== Rattus norvegicus Idi1 – Isopentenyl-diphosphate Delta-isomerase 1 ==

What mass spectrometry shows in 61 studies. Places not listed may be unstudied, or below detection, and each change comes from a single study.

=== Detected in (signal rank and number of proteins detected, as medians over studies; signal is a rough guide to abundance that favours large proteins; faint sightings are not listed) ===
• INS-1E cells; rank 1000 of 10000 (1 study)
• astrocytes; rank 720 of 3700 (1 study)
• oligodendrocyte precursor cells; rank 910 of 3400 (1 study)
• spermatids; rank 1100 of 4200 (1 study)
• spermatocytes; rank 1100 of 4300 (1 study)
• cardiomyocytes; rank 1100 of 4000 (3 studies, 1100 to 3200)
• INS-1 832/13 cells; rank 1000 of 3200 (1 study)
• cortical neurons; rank 1100 of 3300 (2 studies, 430 to 1700)
• primary hepatocytes; rank 980 of 2200 (1 study)
• cardiac fibroblasts; rank 1100 of 2800 (1 study)
• Sertoli cells; rank 1500 of 4400 (1 study)
• thymus; rank 1400 of 3800 (1 study)
• prostate; rank 1400 of 3900 (1 study)
• trigeminal ganglion; rank 1600 of 4800 (1 study)
• urine; rank 1000 of 1900 (1 study)
• testis; rank 1300 of 3000 (4 studies, 130 to 2800)
• INS-1 cells; rank 1800 of 5000 (1 study)
• primitive heart tube; rank 2200 of 7100 (1 study)
• cultured neuronal cells; rank 2100 of 6300 (1 study)
• atrial cardiomyocytes; rank 1700 of 4400 (1 study)
• frontal cortex; rank 2200 of 6700 (1 study)
• liver; rank 1600 of 3300 (11 studies, middle half 1200 to 1700)
• bone marrow mesenchymal stromal cells; rank 2600 of 7300 (1 study)
• heart primordium; rank 2500 of 7200 (1 study)
• ovary; rank 1500 of 2400 (1 study)
• PC12 cells; rank 1800 of 3600 (1 study)
• brain; rank 2000 of 3500 (5 studies, 1400 to 3000)
• spinal cord; rank 2600 of 6200 (3 studies, 1400 to 3700)
• RCS cells; rank 1900 of 3400 (1 study)
• spleen; rank 1700 of 2600 (1 study)
• cerebral cortex; rank 2500 of 3900 (1 study)
• NR8383 cells; rank 3100 of 6000 (1 study)
• kidney; rank 3200 of 6200 (4 studies, 1900 to 3400)
• lateral septum; rank 2600 of 3800 (1 study)
• hippocampus; rank 3300 of 5600 (5 studies, 2100 to 4300)
• kidney tubules; rank 3400 of 5900 (1 study)
• glomerulus; rank 3700 of 6200 (1 study)
• neurointermediate lobe of pituitary; rank 4500 of 7400 (2 studies, 4100 to 4900)

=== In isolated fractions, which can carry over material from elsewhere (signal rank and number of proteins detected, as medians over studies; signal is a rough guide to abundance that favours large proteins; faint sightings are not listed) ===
• INS-1E cells, cytoplasm; rank 660 of 6800 (1 study)
• cultured neurons, membranes; rank 700 of 2300 (1 study)
• INS-1E cells, membranes; rank 2000 of 9300 (1 study)

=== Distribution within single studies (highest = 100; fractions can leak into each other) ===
• fractions of INS-1E cells: cytoplasm 100, whole 41, membranes 16, nucleus 4

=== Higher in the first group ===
• angiotumoroid (tumor cells plus microvascular fragments) vs microvascular fragment spheroid, in angiotumoroids of primary rat breast tumor cells co-cultured with adipose-derived microvascular fragments in low-attachment culture vs spheroids of rat adipose-derived microvascular fragments grown in low-attachment culture: 1.8-fold (n=4)
• bile acid diet (1% w/w, 10 days) vs control diet, in colonic epithelial cells isolated from male Wistar Munich rats: 1.3-fold (n=5)
• doxorubicin vs saline, in hearts of young Sprague-Dawley rats, males and females pooled: quantified only in doxorubicin (n=6)
• 1 day of differentiation vs undifferentiated myoblasts, in membrane-enriched fraction of rat L6 myoblast cell line differentiated into myotubes: 1.4-fold (n=3)
• 3 days of differentiation vs undifferentiated myoblasts, in membrane-enriched fraction of rat L6 myoblast cell line differentiated into myotubes: 1.4-fold (n=3)
• high-dose disulfiram vs control diet, in liver of adult male Sprague-Dawley rats fed a standard diet: 1.8-fold (n=8)
• 24 h after oleic acid vs before treatment, in lung tissue of rats: 1.9-fold (n=3)

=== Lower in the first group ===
• thapsigargin 200 nM (16 h) vs untreated, in rat INS-1E insulinoma cells: 1.5-fold (n=2)
• thapsigargin 200 nM (24 h) vs untreated, in rat INS-1E insulinoma cells: 1.7-fold (n=2)
• ZSF1 obese HFpEF vs WKY control, in liver of rats: 1.5-fold (n=5)
• 3D spheroid culture vs 2D monolayer culture, in primary cells from DMBA-induced mammary tumours of female Wistar rats, expanded in culture: 1.9-fold (n=5)
• Torin1 vs untreated, Tex264 knockout, in rat RCS chondrosarcoma cells: 1.8-fold (n=4)

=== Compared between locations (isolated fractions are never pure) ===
• cytoplasm vs total lysate, in Rattus norvegicus INS-1E cells: 1.6-fold higher (n=3)
• membrane fraction vs total lysate, in Rattus norvegicus INS-1E cells: 3.1-fold lower (n=3)
• nucleus vs total lysate, in Rattus norvegicus INS-1E cells: 11-fold lower (n=3)
• kidney vs liver, in Rattus norvegicus: 2.6-fold lower (n=3)